**Homo sapiens GATAD2A, Transcriptional repressor p66-alpha (entries 1 to 243 of 730)**

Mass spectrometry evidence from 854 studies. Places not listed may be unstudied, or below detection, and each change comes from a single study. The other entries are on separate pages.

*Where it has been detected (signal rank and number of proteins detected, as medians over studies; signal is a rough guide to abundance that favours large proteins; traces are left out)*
OCI-Ly1 cells  no. 550 of 7900 (1 study)
Flp-In T-REx 293 cells  no. 590 of 8300 (1 study)
KBM-7 cells  no. 660 of 7500 (1 study)
K029A cells  no. 660 of 6600 (1 study)
NCM460 cells  no. 300 of 1300 (1 study)
embryonic stem cells  no. 740 of 7100 (6 studies, 470 to 1400)
D283 Med cells  no. 910 of 9600 (1 study)
NALM-6 cells  no. 880 of 8100 (1 study)
RC-K8 cells  no. 960 of 7800 (1 study)
CD4+ T cells  no. 1000 of 7700 (3 studies, 920 to 1600)
embryoid bodies  no. 1000 of 7200 (1 study)
JJN-3 cells  no. 1100 of 8400 (1 study)
luminal progenitor cells  no. 900 of 5800 (1 study)
RD cells (Homo sapiens with Enterovirus A71)  no. 600 of 2600 (1 study)
BT-20 cells  no. 1100 of 8100 (1 study)
Huh7 cells (Homo sapiens with SARS coronavirus)  no. 990 of 6500 (1 study)
SCC13 cells  no. 830 of 4400 (1 study)
Hep3B2.1-7 cells  no. 1000 of 6600 (1 study)
OMM2.3 cells  no. 720 of 3300 (1 study)
pluripotent stem cells  no. 950 of 5600 (1 study)
RH36 cells  no. 830 of 4300 (1 study)
MOLT-4 cells  no. 990 of 5600 (2 studies, 600 to 1400)
LS180 cells  no. 1400 of 11000 (1 study)
SK-MEL-28 cells  no. 1200 of 7000 (2 studies, 1100 to 1200)
MD55A3 cells  no. 1200 of 7700 (1 study)
tumor  no. 1100 of 6200 (1 study)
Huh7 cells (Homo sapiens with MERS coronavirus)  no. 1200 of 6900 (1 study)
Kasumi-1 cells  no. 970 of 4500 (3 studies, 700 to 1500)
H9 embryonic stem cells  no. 990 of 4600 (1 study)
1321N1 cells  no. 1500 of 11000 (1 study)
293T cells  no. 1300 of 7600 (1 study)
SK-N-BE(2) cells (Homo sapiens with Human alphaherpesvirus 3)  no. 1100 of 5600 (1 study)
293T cells (Homo sapiens with Severe acute respiratory syndrome coronavirus 2)  no. 1300 of 7600 (1 study)
induced pluripotent stem cells  no. 1300 of 7200 (19 studies, middle half 1100 to 1700)
MEL202 R625G-DEG cells  no. 1400 of 7900 (1 study)
EA.hy926 cells  no. 1400 of 7900 (2 studies, 1100 to 1800)
PEO1 cells  no. 1300 of 6300 (1 study)
RKO cells  no. 1200 of 5600 (8 studies, middle half 1000 to 1400)
BeWo b30 cells  no. 1000 of 4000 (1 study)
trophectoderm-like cells  no. 1500 of 8600 (1 study)
U1 cells (Homo sapiens with Human immunodeficiency virus 1)  no. 1300 of 6400 (1 study)
OCI-AML2 cells  no. 1200 of 5200 (2 studies, 880 to 1500)
osteosarcoma cells  no. 1400 of 7100 (1 study)
EOL-1 cells  no. 1300 of 5900 (1 study)
KM12L4a cells  no. 1200 of 5600 (1 study)
cancer cell lines  no. 1400 of 6900 (2 studies, 700 to 2100)
ovarian clear cell carcinoma cells  no. 1300 of 6100 (1 study)
NT2 cells  no. 1300 of 6100 (2 studies, 930 to 1700)
SNU-423 cells  no. 1400 of 6600 (1 study)
HAP1 cells  no. 1400 of 7000 (11 studies, middle half 1100 to 2200)
SU.86.86 cells  no. 1500 of 7900 (1 study)
CD34+ hematopoietic stem/progenitor cells  no. 1400 of 7000 (1 study)
glioma stem cells  no. 1600 of 8500 (2 studies, 770 to 2500)
Jurkat cells  no. 1400 of 5900 (18 studies, middle half 1100 to 1900)
Mast97 cells  no. 1700 of 8700 (1 study)
Huh7 cells  no. 1500 of 7300 (10 studies, middle half 1300 to 1900)
giant cell tumor of bone cells  no. 1500 of 7000 (1 study)
KCNR cells  no. 1700 of 8700 (1 study)
neural stem cell spheroids  no. 930 of 2600 (1 study)
stem cell-derived cerebral organoids  no. 1400 of 5600 (1 study)
SK-N-BE(2) cells  no. 1500 of 6600 (2 studies, 1100 to 1900)
NCI-H929 cells  no. 1700 of 8500 (1 study)
HEK293T cells (Homo sapiens with Human immunodeficiency virus 2)  no. 540 of 890 (1 study)
neural stem cells  no. 1700 of 8400 (2 studies, 1300 to 2000)
MV4-11 cells  no. 1500 of 6300 (6 studies, 890 to 2300)
U937 cells  no. 1300 of 5400 (6 studies, 790 to 1800)
peripheral blood AML blasts  no. 1400 of 5500 (1 study)
MM6 cells  no. 1400 of 5900 (1 study)
Huh7 cells (Homo sapiens with Severe acute respiratory syndrome coronavirus 2)  no. 1400 of 5900 (2 studies, 1300 to 1600)
iPSC-derived cardiomyocytes  no. 1500 of 6200 (3 studies, 1300 to 4300)
cholangiocytes  no. 1600 of 7500 (1 study)
KYSE-270 cells  no. 1700 of 8300 (1 study)
MCF7 and T47D cells  no. 1600 of 7400 (1 study)
451Lu cells  no. 1200 of 4000 (1 study)
KG-1a cells  no. 1500 of 6000 (1 study)
VL-17A cells  no. 1500 of 6100 (1 study)
OCI-AML5 cells  no. 1500 of 5900 (1 study)
peripheral blood leukemia cells  no. 1400 of 5600 (3 studies, 1400 to 1800)
RS4;11 cells  no. 1500 of 5800 (1 study)
SIG-M5 cells  no. 1500 of 5800 (1 study)
MEG-01 cells  no. 1600 of 7300 (2 studies, 1200 to 2100)
HaCaT cells (Homo sapiens with Human alphaherpesvirus 1)  no. 1500 of 5800 (1 study)
HL-60 cells  no. 1300 of 4800 (4 studies, 770 to 2300)
GSC456 glioblastoma stem cells  no. 1600 of 7000 (1 study)
CD8+ CAR-T cells  no. 1600 of 6400 (1 study)
aortic smooth muscle cells  no. 1400 of 5300 (1 study)
KM12 cells  no. 1400 of 5500 (2 studies, 1400 to 1500)
A375R cells  no. 1500 of 5600 (1 study)
GP2d cells  no. 1500 of 6200 (1 study)
RD cells  no. 1700 of 7700 (2 studies, 960 to 2500)
THP-1 cells  no. 1400 of 5100 (15 studies, middle half 1100 to 1700)
SET-2 cells  no. 1500 of 5900 (1 study)
fibroblasts (Homo sapiens with Human betaherpesvirus 5)  no. 1600 of 6900 (1 study)
HPB-ALL cells  no. 1100 of 3200 (1 study)
HSMM-C3 cells  no. 1300 of 4100 (1 study)
K562 cells  no. 1500 of 5900 (23 studies, middle half 1300 to 1900)
naive pluripotent stem cells  no. 1300 of 4300 (1 study)
SD-1 cells  no. 1500 of 5700 (1 study)
MDA-MB-435 cells  no. 910 of 2000 (1 study)
Mono-Mac-6 cells  no. 1600 of 6000 (1 study)
HMy2.C1R cells  no. 1800 of 7700 (1 study)
activated CD4+ T cells  no. 1200 of 3400 (1 study)
mesenchymal stem cells  no. 1700 of 6900 (2 studies, 1200 to 2200)
iPSC-derived midbrain progenitor cells  no. 1700 of 6700 (1 study)
SNU-C5 cells (Homo sapiens with Escherichia coli)  no. 2000 of 9100 (1 study)
MAST109 cells  no. 1900 of 8700 (1 study)
UT-7 cells  no. 1600 of 5900 (1 study)
PL-21 cells  no. 1600 of 5700 (1 study)
SW1990 cells  no. 1700 of 7000 (1 study)
THP-1 cells (Homo sapiens with Semliki Forest virus)  no. 1500 of 4900 (1 study)
HSB-2 cells  no. 1200 of 3300 (1 study)
HEK293T cells  no. 1500 of 5500 (39 studies, middle half 1200 to 2100)
SKOV3-IP1 cells  no. 1700 of 6300 (1 study)
HK-2 cells (Homo sapiens with Severe acute respiratory syndrome coronavirus 2)  no. 1400 of 4300 (1 study)
LM2 cells  no. 1800 of 7400 (1 study)
NT2-D1 cells  no. 1500 of 4800 (1 study)
MO3.13 cells  no. 910 of 1800 (4 studies, 880 to 1700)
AML cells  no. 1600 of 5800 (4 studies, 1300 to 3400)
KG-1 cells  no. 1600 of 6000 (1 study)
neural progenitor cells  no. 1800 of 7300 (3 studies, 940 to 2600)
T-ALL cells  no. 1800 of 7500 (1 study)
P12-ICHIKAWA cells  no. 1200 of 3300 (1 study)
PLB-985 cells  no. 1600 of 5900 (1 study)
H460 cells  no. 1500 of 4800 (2 studies, 1300 to 1700)
QBI-293 cells  no. 1800 of 7000 (1 study)
TEX cells  no. 1800 of 6800 (1 study)
A1847 cells  no. 1400 of 4400 (1 study)
ME-1 cells  no. 1600 of 5800 (1 study)
MIA PaCa-2 cells  no. 1700 of 6100 (9 studies, middle half 1400 to 1900)
HEL92.1.7 cells  no. 1700 of 5800 (1 study)
CD8+ T cells  no. 1100 of 2600 (1 study)
CCRF-CEM cells  no. 1300 of 3600 (1 study)
induced regulatory T cells  no. 1300 of 3500 (1 study)
iPSC-derived neural cells  no. 2000 of 8300 (1 study)
OPM-2 cells  no. 2000 of 8100 (1 study)
ML-2 cells  no. 1700 of 5800 (1 study)
A375 cells  no. 1700 of 6000 (12 studies, middle half 1500 to 1900)
A549-ACE2 cells  no. 1700 of 5700 (3 studies, 1500 to 3700)
bone marrow mesenchymal stem cells  no. 1800 of 7100 (1 study)
SNU-C5 cells  no. 2000 of 8000 (1 study)
LOUCY cells  no. 1300 of 3600 (1 study)
MOLT-16 cells  no. 1300 of 3400 (1 study)
Caki-1 cells  no. 1300 of 3400 (1 study)
spleen  no. 1300 of 3200 (1 study)
mobilized peripheral blood CD34+ cells  no. 2000 of 8300 (1 study)
A549-ACE2 cells (Homo sapiens with Severe acute respiratory syndrome coronavirus 2)  no. 1600 of 5200 (3 studies, 1600 to 2700)
Burkitt lymphoma tumor  no. 1500 of 4900 (1 study)
LP-1 cells  no. 2000 of 8100 (1 study)
SUIT-2 cells  no. 1100 of 2500 (1 study)
OCI-AML3 cells  no. 1500 of 4300 (3 studies, 940 to 2800)
MDA-MB-231-LM2 cells  no. 1700 of 5600 (1 study)
MCF-7 cells  no. 1600 of 4800 (28 studies, middle half 1300 to 2600)
SEM cells  no. 2000 of 8100 (1 study)
OECM-1 cells  no. 1800 of 6700 (1 study)
iPSC-derived dopaminergic neurons  no. 2100 of 8800 (1 study)
THP-1 macrophages (Homo sapiens with Vaccinia virus)  no. 1900 of 7200 (1 study)
SaOS-2 cells  no. 1700 of 5400 (2 studies, 980 to 2300)
SUP-T1 cells  no. 1200 of 2700 (2 studies, 1100 to 1300)
iPSC-derived cardiac cells  no. 1900 of 6800 (1 study)
PSN1 cells  no. 2200 of 8900 (1 study)
HCT116 cells  no. 1700 of 5700 (28 studies, middle half 1400 to 2400)
B cells  no. 1600 of 4900 (2 studies, 1400 to 1800)
monocytes  no. 1400 of 3900 (1 study)
MDA-MB-468 cells  no. 1700 of 5600 (5 studies, 1600 to 2200)
MM.1S cells  no. 1800 of 6400 (6 studies, 1300 to 3100)
T24 cells  no. 2000 of 7700 (2 studies, 1000 to 3100)
leukemic stem/progenitor cells  no. 2000 of 7800 (1 study)
memory T cells  no. 1700 of 5500 (1 study)
gastric cancer cell lines  no. 2000 of 7500 (1 study)
PEER cells  no. 1400 of 3400 (1 study)
pancreatic cancer cells  no. 1800 of 5900 (2 studies, 960 to 2600)
SUM159PT cells  no. 1700 of 5600 (6 studies, 910 to 3000)
HMC3 cells  no. 2100 of 8100 (2 studies)
iPSC-derived neuronal cells  no. 2100 of 7600 (1 study)
cultured breast cell line  no. 2000 of 6900 (1 study)
colon organoids  no. 2000 of 7500 (1 study)
LNCaP AI cells  no. 1900 of 6700 (1 study)
HEK293 cells  no. 1900 of 6100 (43 studies, middle half 1500 to 2400)
neutrophils  no. 1500 of 3800 (2 studies, 260 to 2700)
mammary epithelial and breast cancer cell lines  no. 1600 of 4300 (1 study)
ALL-SIL cells  no. 1400 of 3300 (1 study)
CuFi-5 cells  no. 1500 of 3700 (1 study)
LUHMES cells  no. 1700 of 4700 (2 studies, 1500 to 1800)
HUVEC-CS cells  no. 1900 of 5900 (1 study)
CD3+ T cells  no. 1400 of 3100 (1 study)
Ewing sarcoma xenograft tumors (Homo sapiens with Mus musculus)  no. 1800 of 5600 (1 study)
MDA-MB-231 cells  no. 1700 of 4900 (29 studies, middle half 1600 to 2400)
TIG-3 cells  no. 2000 of 6700 (1 study)
SK-MEL-239 cells  no. 1700 of 4700 (1 study)
SKM-1 cells  no. 1900 of 6000 (1 study)
HFFF-TERT fibroblasts (Homo sapiens with Human betaherpesvirus 5)  no. 2100 of 7000 (2 studies, 1900 to 2200)
bladder cancer cell lines  no. 1700 of 4900 (1 study)
RCC4 cells  no. 2000 of 6300 (1 study)
CHME3 cells  no. 1500 of 3800 (1 study)
T2 cells  no. 1700 of 4700 (1 study)
low-grade serous ovarian carcinoma cell lines  no. 1800 of 5500 (1 study)
AC16 cells (Homo sapiens with Severe acute respiratory syndrome coronavirus 2)  no. 1600 of 4400 (1 study)
SK-BR-3 cells  no. 1900 of 5700 (2 studies, 1800 to 1900)
MFM223 and MDA-MB-231 cells  no. 2100 of 6900 (1 study)
BxPC-3 cells  no. 1200 of 2400 (1 study)
A2780 cells  no. 2100 of 7300 (3 studies, 1100 to 2600)
Caco-2 cells  no. 1800 of 5200 (5 studies, 1200 to 2600)
ACHN cells  no. 1500 of 3400 (1 study)
Ewing sarcoma cells  no. 2100 of 7300 (1 study)
medulloblastoma  no. 2200 of 7700 (2 studies, 1900 to 2500)
LS1034 cells  no. 2200 of 7900 (1 study)
brainstem organoids  no. 1400 of 3000 (1 study)
OE33 cells  no. 1900 of 5500 (1 study)
CD4+CCR6+ T cells  no. 1800 of 5000 (1 study)
A431 cells  no. 2200 of 8000 (2 studies, 1500 to 3000)
tonsil  no. 1800 of 5000 (1 study)
SW480 cells  no. 2100 of 6700 (8 studies, middle half 1300 to 3000)
WM-266-4 cells  no. 1300 of 2500 (1 study)
C1R cells  no. 1200 of 2200 (1 study)
ABC-1 cells  no. 1500 of 3300 (1 study)
induced neurons  no. 2200 of 7600 (3 studies, 780 to 2900)
KARPAS-45 cells  no. 1500 of 3400 (1 study)
COR-L24 cells  no. 2300 of 8500 (1 study)
HEL cells  no. 1900 of 5500 (1 study)
HPDE cells  no. 1300 of 2500 (1 study)
T-REx-293 cells  no. 2100 of 7100 (2 studies, 2100 to 2200)
tumor pericytes  no. 1900 of 5600 (1 study)
hTERT RPE-1 cells  no. 2300 of 7800 (2 studies)
hematopoietic stem cells  no. 1500 of 3500 (1 study)
ARPE-19 cells  no. 2400 of 8300 (1 study)
1411H cells  no. 1200 of 2100 (1 study)
HaCaT cells  no. 2200 of 7100 (4 studies, 1500 to 3000)
N/TERT-1 keratinocytes  no. 2200 of 6900 (1 study)
U251 cells  no. 2100 of 6600 (2 studies, 1400 to 2800)
BJ-5ta cells  no. 2100 of 6400 (1 study)
NB4 cells  no. 1800 of 4900 (2 studies, 1400 to 2300)
EGI-1 cells  no. 2000 of 5800 (1 study)
HT-29 cells  no. 2200 of 7100 (6 studies, 860 to 3800)
1BR3-hTERT cells  no. 2300 of 7400 (1 study)
LM3 cells  no. 1900 of 5300 (1 study)
A549 cells (Homo sapiens with Simian adenovirus Y25 with Severe acute respiratory syndrome coronavirus 2)  no. 2100 of 6400 (1 study)
naive T cells  no. 1900 of 5400 (1 study)
iPSC-derived cardiomyocyte differentiation culture  no. 1700 of 4400 (1 study)
ChiPS4 cells  no. 1700 of 3900 (1 study)
SW48 cells  no. 1500 of 3400 (1 study)
H1975 cells  no. 1500 of 3000 (1 study)
LS174T cells  no. 1800 of 4700 (2 studies, 1400 to 2200)
U-87 MG cells  no. 2400 of 7900 (2 studies, 1900 to 2900)